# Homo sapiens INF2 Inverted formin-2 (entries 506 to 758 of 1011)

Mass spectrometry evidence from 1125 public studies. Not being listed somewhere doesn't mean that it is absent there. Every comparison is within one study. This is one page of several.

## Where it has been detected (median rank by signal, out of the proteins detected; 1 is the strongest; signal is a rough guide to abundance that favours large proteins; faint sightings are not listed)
  ML-2 cells  #2300 of 5800 (1 study)
  UT-7 cells  #2300 of 5900 (1 study)
  adrenal gland  #2400 of 6300 (3 studies, 2400 to 2900)
  femoral artery  #1900 of 3600 (1 study)
  iPS cells  #1900 of 3800 (4 studies, 1600 to 4400)
  pancreas  #2400 of 6200 (3 studies, 1500 to 2700)
  kidney  #1900 of 3900 (5 studies, 1500 to 3100)
  Caki-1 cells  #1600 of 2800 (2 studies, 1400 to 1800)
  conventional CD4+ T cells  #1700 of 3000 (1 study)
  3D bone model  #1800 of 3300 (1 study)
  A375 cells  #2400 of 6000 (13 studies, middle half 1900 to 2900)
  Huh7 cells (Homo sapiens with SARS coronavirus)  #2500 of 6500 (1 study)
  pelvis  #2300 of 5400 (1 study)
  skin  #1900 of 3700 (7 studies, 470 to 3100)
  MOLT-16 cells  #1800 of 3400 (1 study)
  tumor-associated macrophages  #2100 of 4700 (2 studies, 1100 to 3200)
  cerebral organoids  #2700 of 7500 (3 studies, 2600 to 3200)
  colon submucosa/wall  #1700 of 3000 (1 study)
  EA.hy926 cells  #2800 of 7900 (2 studies, 2700 to 2900)
  MDA-MB-415 cells  #2000 of 4000 (1 study)
  ERα-CALUX cells  #2200 of 4700 (1 study)
  frontal cortex  #2000 of 3900 (4 studies, 1500 to 4400)
  induced pluripotent stem cells  #2800 of 7800 (13 studies, middle half 2300 to 4300)
  HEK293 cells  #2600 of 6800 (36 studies, middle half 2000 to 3500)
  HepG2 cells  #2400 of 6000 (20 studies, middle half 2000 to 3200)
  head and neck squamous cell carcinoma tumor  #3000 of 9200 (1 study)
  OCI-AML3 cells  #2500 of 6000 (1 study)
  NCI-H838 cells  #1800 of 3100 (1 study)
  right atrium  #2300 of 5200 (2 studies, 1800 to 2800)
  skin organoid epidermis  #2700 of 7100 (1 study)
  regulatory T cells  #1800 of 3100 (1 study)
  iPSC-derived neural cells  #2900 of 8300 (1 study)
  MAST109 cells  #3000 of 8700 (1 study)
  NIH:OVCAR-3 cells  #2300 of 4900 (1 study)
  Flp-In 293 cells  #2800 of 7700 (1 study)
  Huh7 cells (Homo sapiens with Severe acute respiratory syndrome coronavirus 2)  #2500 of 5900 (2 studies, 2000 to 3000)
  Jurkat cells  #2700 of 6800 (11 studies, middle half 2500 to 3200)
  SK-MEL-239 cells  #2200 of 4700 (1 study)
  HGEK-16 gingival keratinocytes (Homo sapiens with Aggregatibacter actinomycetemcomitans)  #1900 of 3300 (1 study)
  LN-18 cells  #1600 of 2300 (1 study)
  HepAD38 cells  #2200 of 4400 (1 study)
  prostate cancer cells  #3000 of 8400 (2 studies, 1900 to 4200)
  ascending colon  #1600 of 2300 (1 study)
  SD-1 cells  #2500 of 5700 (1 study)
  NB4 cells  #2600 of 6000 (1 study)
  NCI-H2030 cells  #2500 of 5600 (2 studies)
  temporal cortex  #2300 of 4800 (2 studies, 2300 to 2400)
  OCI cells  #1800 of 2900 (1 study)
  cerebellum  #1900 of 3300 (1 study)
  T cells  #2100 of 4000 (5 studies, 2000 to 3300)
  bone marrow plasma cells  #2600 of 5900 (1 study)
  fibroblastic foci  #1800 of 2700 (1 study)
  skull  #2200 of 4200 (2 studies, 2000 to 2500)
  primary hepatocytes  #2500 of 5400 (2 studies, 2400 to 2600)
  HK-2 cells  #2300 of 4600 (2 studies, 1900 to 2800)
  ES-2 cells  #2400 of 4800 (1 study)
  MOLM-13 cells  #3000 of 7600 (2 studies, 2600 to 3500)
  HL-60 cells  #2600 of 5800 (2 studies, 2500 to 2800)
  Huh7 cells (Homo sapiens with MERS coronavirus)  #2900 of 6900 (1 study)
  CD8+ CAR-T cells  #2800 of 6400 (1 study)
  RD cells  #3100 of 7700 (2 studies, 2800 to 3300)
  HGEK-16 gingival keratinocytes  #1900 of 3100 (1 study)
  Merkel cell carcinoma xenograft tumor (Homo sapiens with Mus musculus)  #3600 of 11000 (1 study)
  alveolar type 2 epithelial cells  #1800 of 2600 (1 study)
  skin tumor  #2800 of 6500 (1 study)
  THP-1 cells (Homo sapiens with Mycobacterium marinum)  #2000 of 3100 (1 study)
  peripheral blood leukocytes  #2300 of 4100 (1 study)
  rectal cancer  #2300 of 4000 (1 study)
  left atrium  #2600 of 5300 (1 study)
  HGEK-16 gingival keratinocytes (Homo sapiens with Aggregatibacter aphrophilus)  #2100 of 3300 (1 study)
  H1792 cells  #1900 of 2900 (1 study)
  CD34+ bone marrow cells  #2300 of 4100 (1 study)
  choroid plexus organoids  #2900 of 6300 (1 study)
  trophectoderm-like cells  #3400 of 8600 (1 study)
  high-grade glioma  #2500 of 4600 (1 study)
  testis  #2800 of 5700 (1 study)
  olfactory bulb  #2000 of 3000 (2 studies, 1900 to 2100)
  CD34+ hematopoietic stem/progenitor cells  #3100 of 7000 (1 study)
  SK-MEL-28 cells  #3800 of 11000 (1 study)
  CD3+ T cells  #2000 of 3100 (1 study)
  K029A cells  #3000 of 6600 (1 study)
  glioblastoma stem cells  #2100 of 3400 (1 study)
  U1 cells (Homo sapiens with Human immunodeficiency virus 1)  #2900 of 6400 (1 study)
  aortic valve  #2300 of 3800 (1 study)
  CCRF-CEM cells  #2200 of 3600 (1 study)
  embryonic stem cells  #3300 of 8100 (4 studies, 2300 to 4600)
  MV4-11 cells  #3000 of 6700 (5 studies, 1800 to 4000)
  PEER cells  #2200 of 3400 (1 study)
  NCI-H1650 cells  #2100 of 3300 (1 study)
  293T cells (Homo sapiens with Severe acute respiratory syndrome coronavirus 2)  #3200 of 7600 (1 study)
  MM.1S cells  #3100 of 7100 (2 studies, 1500 to 4700)
  293T cells  #3300 of 7600 (1 study)
  OV81.2 cells  #3200 of 7200 (1 study)
  cartilage chondrocytes  #2100 of 3100 (1 study)
  N/TERT keratinocytes  #2600 of 4700 (1 study)
  HCC1937 cells  #2400 of 4100 (1 study)
  HEK293T cells  #3200 of 7000 (23 studies, middle half 2300 to 3700)
  HEK293T cells (Homo sapiens with Severe acute respiratory syndrome coronavirus 2)  #2700 of 5200 (1 study)
  AML blasts  #2900 of 5800 (2 studies, 2400 to 3300)
  peripheral blood leukemia cells  #2900 of 5600 (3 studies, 2200 to 3000)
  temporal artery  #2500 of 4200 (1 study)
  PLB-985 cells  #2900 of 5900 (1 study)
  SK-N-SH cells (Homo sapiens with West Nile virus)  #2200 of 3200 (1 study)
  iPSC-derived podocytes  #2300 of 3400 (1 study)
  OCI-AML2 cells  #3000 of 6100 (1 study)
  HGEK-16 gingival keratinocytes (Homo sapiens with Aggregatibacter aphrophilus with Aggregatibacter actinomycetemcomitans)  #2200 of 3300 (1 study)
  activated CD4+ T cells  #2300 of 3400 (1 study)
  AC16 cells  #3100 of 6500 (2 studies, 2600 to 3700)
  SK-N-SH cells  #2200 of 3300 (1 study)
  neural progenitor cells  #2500 of 3900 (2 studies, 980 to 3900)
  parietal cortex  #2400 of 3700 (1 study)
  premotor cortex  #2400 of 3700 (1 study)
  A375R cells  #3000 of 5600 (1 study)
  diffuse intrinsic pontine glioma cells  #2300 of 3300 (1 study)
  SIG-M5 cells  #3000 of 5800 (1 study)
  SK-N-SH cells (Homo sapiens with Japanese encephalitis virus)  #2200 of 3200 (1 study)
  CD4+ CAR-T cells  #2800 of 5100 (1 study)
  RPMI-8226 cells  #3100 of 6200 (2 studies, 2900 to 3300)
  olfactory mucosa  #2300 of 3300 (1 study)
  SK-MEL-2 cells  #3200 of 6600 (1 study)
  SK-N-SH cells (Homo sapiens with Severe acute respiratory syndrome coronavirus 2)  #2700 of 4600 (1 study)
  PL-21 cells  #3100 of 5700 (1 study)
  naive pluripotent stem cells  #2600 of 4300 (1 study)
  OV231 cells  #3400 of 7200 (1 study)
  EOL-1 cells  #3100 of 5900 (1 study)
  cortical organoids  #3000 of 5400 (2 studies, 2800 to 3200)
  germinal vesicle oocytes  #3200 of 6000 (1 study)
  differentiated neural progenitor cells  #3100 of 5900 (1 study)
  HEK293 Flp-In cells  #3800 of 8400 (1 study)
  RH36 cells  #2700 of 4300 (1 study)
  induced regulatory T cells  #2400 of 3500 (1 study)
  hematopoietic stem cells  #2400 of 3500 (1 study)
  pancreatic islets  #3100 of 5800 (2 studies, 2400 to 3900)
  SH-SY5Y cells  #3700 of 8000 (10 studies, middle half 3200 to 4100)
  leukemic stem/progenitor cells  #3700 of 7800 (1 study)
  VCaP cells  #3300 of 6300 (2 studies, 3100 to 3500)
  LOUCY cells  #2500 of 3600 (1 study)
  craniopharyngioma  #2500 of 3600 (1 study)
  BE(2)-C cells  #3600 of 7400 (1 study)
  QBI-293 cells  #3500 of 7000 (1 study)
  ME-1 cells  #3200 of 5800 (1 study)
  T2 cells  #2900 of 4700 (1 study)
  H9 embryonic stem cells  #2900 of 4600 (1 study)
  LPS141 cells  #3500 of 6600 (1 study)
  SKM-1 cells  #3300 of 6000 (1 study)
  HLE-B3 cells  #2900 of 4600 (1 study)
  MNT-1 cells  #3300 of 5800 (2 studies, 1900 to 4600)
  left ventricle  #3400 of 6200 (3 studies, 3000 to 4300)
  myocardium  #3300 of 6000 (1 study)
  hippocampal graft (Homo sapiens with Mus musculus)  #3800 of 7600 (1 study)
  CD4+CCR6+ T cells  #3100 of 5000 (1 study)
  peripheral blood AML blasts  #3300 of 5500 (1 study)
  oral squamous cell carcinoma  #3000 of 4600 (1 study)
  exocrine pancreas  #3600 of 6700 (1 study)
  iPSC-derived cardiac cells  #3600 of 6800 (1 study)
  2-cell embryo  #3500 of 6100 (1 study)
  colon cancer cells  #3500 of 6100 (1 study)
  AML cells  #3400 of 5800 (4 studies, 2700 to 3900)
  VL-17A cells  #3500 of 6100 (1 study)
  THP-1 cells (Homo sapiens with Semliki Forest virus)  #3200 of 4900 (1 study)
  memory T cells  #3400 of 5500 (1 study)
  143B cells  #3100 of 4500 (1 study)
  soleus muscle  #3500 of 5800 (1 study)
  HAP1 cells  #4000 of 7100 (9 studies, middle half 3600 to 4300)
  HEL cells  #3500 of 5500 (1 study)
  A2780 cells  #4000 of 7300 (1 study)
  K562 cells  #4100 of 7500 (8 studies, middle half 3200 to 4300)
  iPSC-derived neurons  #4300 of 8200 (2 studies, 3400 to 5300)
  Burkitt lymphoma tumor  #3300 of 4900 (1 study)
  naive T cells  #3500 of 5400 (1 study)
  telencephalic organoids  #3700 of 5900 (1 study)
  JeKo-1 cells  #3700 of 5500 (1 study)
  MOLT-4 cells  #3700 of 5600 (2 studies, 3200 to 4100)
  RC-K8 cells  #4400 of 7800 (1 study)
  MEG-01 cells  #4300 of 7300 (2 studies, 3700 to 4900)
  LNCaP AI cells  #4100 of 6700 (1 study)
  LP-1 cells  #4500 of 8100 (1 study)
  lymphoma cell lines  #4900 of 9100 (1 study)
  iPSC-derived midbrain progenitor cells  #4200 of 6700 (1 study)
  mobilized peripheral blood CD34+ cells  #4800 of 8300 (1 study)
  cardiac organoids  #4500 of 6600 (1 study)
  OCI-Ly1 cells  #5000 of 7900 (1 study)
  iPSC-derived neuronal cells  #4900 of 7600 (1 study)
  T-ALL cells  #4900 of 7500 (1 study)
  mammary xenograft tumor (Homo sapiens with Mus musculus)  #5200 of 8100 (1 study)

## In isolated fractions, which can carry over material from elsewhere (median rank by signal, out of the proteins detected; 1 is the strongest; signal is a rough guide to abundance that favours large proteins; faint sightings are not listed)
  NCI-H358 cells in decellularized lung scaffold, extracellular matrix extract (Homo sapiens with Rattus norvegicus)  #180 of 3000 (1 study)
  brain white matter, myelin  #300 of 4600 (1 study)
  pancreatic cancer cell lines, cell surface  #270 of 3600 (1 study)
  blood plasma, extracellular vesicles  #240 of 2500 (3 studies, 210 to 630)
  fibroblasts, cytosol  #390 of 6100 (1 study)
  PC-3 cells, extracellular vesicles  #320 of 3600 (1 study)
  fibroblasts, cytosol (Homo sapiens with Murine respirovirus)  #420 of 5900 (1 study)
  caudate nucleus, extracellular vesicles  #170 of 840 (1 study)
  platelets, extracellular vesicles  #170 of 810 (1 study)
  glioblastoma cells, mitochondria-associated membranes  #550 of 7500 (1 study)
  SK-BR-3 cells, membranes  #330 of 2500 (1 study)
  subventricular zone, extracellular matrix  #180 of 700 (1 study)
  spinal cord, synaptoneurosomes  #550 of 5500 (1 study)
  HT-1197 cells, amyloid fraction  #310 of 1500 (1 study)
  cerebral cortex, microvessels  #650 of 6100 (1 study)
  HepG2 cells, mitochondria  #350 of 1700 (1 study)
  PNT2 cells, membranes  #470 of 3000 (1 study)
  pancreatic cancer cell lines, nucleus  #470 of 2800 (1 study)
  platelets, secretome  #400 of 1900 (1 study)
  cerebral cortex, synaptoneurosomes  #700 of 5400 (1 study)
  SiHa cells, cytoplasm  #460 of 2200 (1 study)
  breast adipose tissue, extracellular vesicles  #570 of 2300 (1 study)
  MDA-MB-231 cells, sheddome supernatant  #550 of 2100 (1 study)
  fibroblasts, organelles (Homo sapiens with Murine respirovirus)  #990 of 6700 (1 study)
  NCI-H358 tumoroids, extracellular matrix extract  #620 of 2500 (1 study)
  adipocytes, mitochondria  #580 of 2000 (1 study)
  angular gyrus, sarkosyl-insoluble fraction  #1100 of 7500 (1 study)
  fibroblasts, organelles  #1100 of 6700 (1 study)
  fetal cortex cerebroids, insoluble extracellular matrix fraction  #660 of 2500 (1 study)
  IMR-90 cells, insoluble fraction  #1200 of 7300 (1 study)
  N/TERT keratinocytes, cell surface  #750 of 2800 (1 study)
  iPSC-derived cardiac fibroblast matrix, decellularized extracellular matrix  #1100 of 5700 (1 study)
  RPE1 cells, chromatin  #1100 of 4600 (1 study)
  MDA-MB-231 cells, nucleus  #1100 of 4600 (1 study)
  MDA-MB-231 cells, membranes  #1100 of 4300 (1 study)
  engineered vascular tissue, ECM-enriched extract (guanidine)  #1500 of 7800 (1 study)
  engineered vascular tissue, soluble extract  #1600 of 8100 (1 study)
  fibroblasts, nucleus  #1500 of 6600 (1 study)
  metastatic melanoma tissue, extracellular vesicles  #1400 of 6000 (1 study)
  retina, RIPA buffer extract  #1300 of 4600 (1 study)
  fibroblasts, nucleus (Homo sapiens with Murine respirovirus)  #1500 of 6600 (1 study)
  naive pluripotent stem cells, chromatin  #1400 of 5600 (1 study)
  HEK293T cells, microsomes  #1500 of 5600 (1 study)
  IMR-90 cells, soluble fraction  #1900 of 7100 (1 study)

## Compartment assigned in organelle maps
  cytosol  HFFF2 cells, HEK293 cells, SGBS preadipocytes, THP-1 cells
  cytoplasm  MRC-5 cells

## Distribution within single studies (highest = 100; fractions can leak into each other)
  biliary tract cancer cell lines 100, pancreas cancer cell lines 69, large intestine cancer cell lines 58, stomach cancer cell lines 57, down to haematopoietic and lymphoid cancer cell lines 24
  HCC1143 cells 100, HCC38 cells 70, MCF7 cells 66, MDA-MB-157 cells 60, down to T47D cells 33
  MDA-MB-468 cells 100, HCC1937 cells 94, MDA-MB-231 cells 84, MDA-MB-453 cells 53, down to HCC1599 cells 40
  hepatic stellate cells 100, liver sinusoidal endothelial cells 70, hepatocytes 48, Kupffer cells 9
  foreskin fibroblasts 100, embryoid bodies 25, induced pluripotent stem cells 20
  HT-29 cells 100, RKO cells 48, induced pluripotent stem cells 21
  foreskin fibroblasts 100, embryoid bodies 40, embryonic stem cells 33
  foreskin fibroblasts 100, embryoid bodies 77, embryonic stem cells 36
  KG-1a cells 100, RS4;11 cells 92, MM1 cells 90, U-937 cells 87, down to SKM-1 cells 22
  RPMI-7951 cells 100, SH-4 cells 74, A375 cells 69, G-361 cells 62, down to SK-MEL-1 cells 5
  COG-LL-394h cells 100, TANOUE cells 78, ALL-SIL cells 70, ALL-PO cells 69, down to RPMI-8402 cells 25
  SU.86.86 cells 100, KYSE-270 cells 50, COR-L24 cells 18, TT cells 9
  foreskin fibroblasts 100, embryonic stem cells 15, 2102Ep cells 7
  SK-BR-3 cells membranes 100, PNT2 cells membranes 74, Caco-2 cells membranes 37
  HUVEC 100, iPSC-derived endothelial cells 79, induced pluripotent stem cells 16
  fractions of trophectoderm stem cells: whole 100, nanovesicles 61, extracellular vesicles 36
  CAL-33 cells 100, SK-N-AS cells 75, Jurkat cells 49, HEK293T cells 27
  adipocytes 100, white adipose tissue 98, stromal vascular fraction 34
  RPE1 cells 100, U2OS cells 39, HCT116 cells 32, HEK293T cells 16
  SNU-387 cells 100, SNU-182 cells 68, Hep3B cells 54, PH5CH hepatocytes 53, down to HLE cells 13
  MCF7 cells 100, BLM cells 71, NCI-H2030 cells 70, A431 cells 50, down to Jurkat cells 8
  SW1990 cells 100, AsPC-1 cells 85, HPAC cells 53, PANC-1 cells 46, down to Panc 10.05 cells 20